## Cavia porcellus PDLIM3 (Uncharacterized protein) [A0A286XCD7]

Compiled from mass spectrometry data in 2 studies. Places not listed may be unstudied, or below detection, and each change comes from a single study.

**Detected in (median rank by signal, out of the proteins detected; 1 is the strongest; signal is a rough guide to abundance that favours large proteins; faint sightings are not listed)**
retina; #1500 of 6600 (1 study)
choroid; #2500 of 6700 (1 study)

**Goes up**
aortic constriction plus isoproterenol heart failure vs sham control [left ventricle free wall of guinea pig hearts]: 1.5-fold (n=4)